PC 39:6

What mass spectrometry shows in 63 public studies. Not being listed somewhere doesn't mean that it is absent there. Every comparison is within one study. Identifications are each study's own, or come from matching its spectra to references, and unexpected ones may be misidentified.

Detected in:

blood plasma (Homo sapiens) [12 studies]
liver (Mus musculus) [7 studies]
blood serum (Homo sapiens) [4 studies]
blood plasma (Mus musculus) [4 studies]
kidney (Mus musculus) [3 studies]
skeletal muscle (Mus musculus) [3 studies]
retina (Mus musculus) [3 studies]
sciatic nerve (Mus musculus) [3 studies]
blood serum (Mus musculus) [3 studies]
ear skin (Mus musculus) [2 studies]
cerebral cortex (Mus musculus) [2 studies]
lung airways (Mus musculus) [2 studies]
heart (Mus musculus) [2 studies]
lung (Mus musculus) [2 studies]
blood plasma (Rattus norvegicus) [2 studies]
blood plasma (Bos taurus) [1 study]
duodenum (Canis lupus familiaris) [1 study]
ileum (Canis lupus familiaris) [1 study]
blood plasma (Canis lupus familiaris) [1 study]
skeletal muscle (Danio rerio) [1 study]
Huh7 cells (Homo sapiens) [1 study]
Huh-7 Lok cells (Homo sapiens) [1 study]
skeletal muscle (Homo sapiens) [1 study]
muscle (Homo sapiens) [1 study]
K562 cells (Homo sapiens) [1 study]
iPSC-derived cardiomyocytes (Homo sapiens) [1 study]
liver (Homo sapiens) [1 study]
prostate (Homo sapiens) [1 study]
22Rv1 cells (Homo sapiens) [1 study]
umbilical cord blood plasma (Homo sapiens) [1 study]
cord blood plasma (Homo sapiens) [1 study]
A375 cells (Homo sapiens) [1 study]
MIA PaCa-2 cells (Homo sapiens) [1 study]
frontal cortex (Homo sapiens) [1 study]
blood (Homo sapiens) [1 study]
juvenile whole animal (Metacarcinus magister) [1 study]
whole animal (Metacarcinus magister) [1 study]
adrenal gland (Mus musculus) [1 study]
brown adipose tissue (Mus musculus) [1 study]
eye (Mus musculus) [1 study]
feces (Mus musculus) [1 study]
small intestine (Mus musculus) [1 study]
testis (Mus musculus) [1 study]
dorsal root ganglion (Mus musculus) [1 study]
epididymal adipose tissue (Mus musculus) [1 study]
blood serum (Mus musculus with Toxoplasma gondii) [1 study]
lung (Mus musculus with Mycobacterium tuberculosis) [1 study]
mPDAC1 cells (Mus musculus) [1 study]
pancreatic cancer cells (Mus musculus) [1 study]
brain (Mus musculus) [1 study]
supraspinatus muscle (Rattus norvegicus) [1 study]
blood serum (Rattus norvegicus) [1 study]
hippocampus (Rattus norvegicus) [1 study]
gastrocnemius muscle (Rattus norvegicus) [1 study]
heart (Rattus norvegicus) [1 study]
kidney (Rattus norvegicus) [1 study]
lung (Rattus norvegicus) [1 study]
liver (Rattus norvegicus) [1 study]

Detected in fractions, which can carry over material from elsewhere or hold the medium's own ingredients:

blood plasma, HDL (Homo sapiens) [1 study]
frontal cortex, extracellular vesicles (Homo sapiens) [1 study]
gastrocnemius muscle, mitochondria (Rattus norvegicus) [1 study]

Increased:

plasma of obese postmenopausal breast cancer survivors on the Ornish diet weight-loss program | 6 months vs baseline on the Ornish diet | 1.7-fold (n=10)
blood plasma of male C57BL/6 mice | high-fat diet vs control diet, at 16 weeks | 2.4-fold (n=10)
blood plasma of male C57BL/6 mice | high-fat diet vs control diet, at 24 weeks | 2.6-fold (n=8)
serum of adult mice | whole-body Gclc knockout vs wild type, both tamoxifen-treated | 1.8-fold (n=4)
KrasG12D; Trp53-null mouse pancreatic ductal adenocarcinoma cells (mPDAC1) cultured in TIFM supplemented with 1.149 mM arginine vs KrasG12D; Trp53-null mouse pancreatic ductal adenocarcinoma cells (mPDAC1) cultured in TIFM | arginine supplementation (1.149 mM) vs none, in TIFM with lipid-replete serum | 1.7-fold (n=3)
femoral muscle of male C57BL/6J mice | aged (112 weeks) vs young (8 weeks) | 1.8-fold (n=5)

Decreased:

blood plasma of male C57BL/6 mice | diet reversal to 10% fat vs continued high-fat diet, at 24 weeks | 2.4-fold (n=8)
blood plasma of fasted adult Beagle dogs in the tetracosactide study | tetracosactide (25 weeks) vs before treatment | 1.9-fold (n=6)
heart of 75-day-old mice | CHCHD10 S55L mutant vs wild type, both on control diet | 3.3-fold (n=8)
liver of female fat-1 transgenic mice fed a high-fat diet | ethanol binge (5 g/kg, 9 h) vs saline, fat-1 mice on a high-fat diet | 1.8-fold (n=7)
KrasG12D; Trp53-null mouse pancreatic ductal adenocarcinoma cells (mPDAC1) cultured in RPMI-1640 | lipid-depleted vs lipid-replete serum, in RPMI | 2.1-fold (n=3)
left supraspinatus muscle of rats | 30 days after rotator cuff tear vs before tear | 3.1-fold (n=5)
left supraspinatus muscle of rats | 10 days after rotator cuff tear vs before tear | 1.8-fold (n=5)
left supraspinatus muscle of rats | 60 days after rotator cuff tear vs before tear | 1.9-fold (n=5)